Title: umps-1 – Uridine 5'-monophosphate synthase in Caenorhabditis elegans

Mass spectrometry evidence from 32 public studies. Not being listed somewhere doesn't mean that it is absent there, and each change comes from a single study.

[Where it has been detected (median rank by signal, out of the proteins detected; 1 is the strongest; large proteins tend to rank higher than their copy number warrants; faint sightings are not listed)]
• larva; no. 570 of 3300 (1 study)
• whole animal; no. 750 of 4700 (4 studies, 450 to 930)
• dauer larva; no. 660 of 3100 (1 study)
• young adult; no. 880 of 4900 (3 studies, 320 to 1000)
• L4 larva; no. 800 of 3800 (2 studies, 700 to 910)
• whole body; no. 930 of 4900 (10 studies, middle half 620 to 1000)
• adult worm; no. 630 of 2100 (1 study)
• embryo; no. 610 of 1900 (1 study)
• gonad; no. 740 of 2500 (1 study)
• intestine; no. 750 of 2100 (1 study)
• whole organism; no. 1300 of 4100 (6 studies, 720 to 1700)
• gravid adult; no. 1300 of 3400 (1 study)

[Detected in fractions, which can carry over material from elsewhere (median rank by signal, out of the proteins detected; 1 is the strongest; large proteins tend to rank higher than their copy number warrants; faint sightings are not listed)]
• whole-animal lysate, insoluble fraction; no. 500 of 2700 (1 study)
• whole animal, insoluble fraction; no. 910 of 3900 (1 study)
• whole-animal lysate, soluble fraction; no. 930 of 4000 (1 study)

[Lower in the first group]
• adult day 10 vs adult day 1 — single whole adult Caenorhabditis elegans worms — 2.3× (n=10)
• adult day 5 vs adult day 1 — single whole adult Caenorhabditis elegans worms — 2.1× (n=11)
• day 6 vs day 0, wild type — insoluble protein aggregates from Caenorhabditis elegans — 2.1× (n=3)
• adult day 12 vs adult day 2, both control RNAi — whole adult Caenorhabditis elegans worms fed E. coli HT115 — 1.7× (n=5)

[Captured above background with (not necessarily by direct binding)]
• TurboID::PRG-1 pull-down vs TurboID::PIE-1 3'UTR control — TurboID proximity-labelling pull-downs from adult Caenorhabditis elegans — 2.2× (n=3)
• TurboID::NPP-14 pull-down vs TurboID::PIE-1 3'UTR control — TurboID proximity-labelling pull-downs from adult Caenorhabditis elegans — 3.8× (n=3)